Chlamydomonas reinhardtii CHLRE_13g568400v5, AAA+ ATPase domain-containing protein

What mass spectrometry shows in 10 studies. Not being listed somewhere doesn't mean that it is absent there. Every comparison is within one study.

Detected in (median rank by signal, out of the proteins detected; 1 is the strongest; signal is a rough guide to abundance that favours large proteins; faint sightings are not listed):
  cultured cells: #1400 of 3100 (8 studies, middle half 1200 to 1700)

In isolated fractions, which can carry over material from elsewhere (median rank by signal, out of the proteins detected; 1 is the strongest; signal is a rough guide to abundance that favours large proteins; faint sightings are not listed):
  cultured cells, mitochondria: #140 of 600 (1 study)

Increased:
  very low CO2 (24 h) vs high CO2, in wild type — Chlamydomonas reinhardtii CC-4349 cells grown photoautotrophically — 4.1-fold (n=6)
  very low CO2 (24 h) vs high CO2, in CP12 deletion mutant — Chlamydomonas reinhardtii CC-4349 cells grown photoautotrophically — 2.6-fold (n=6)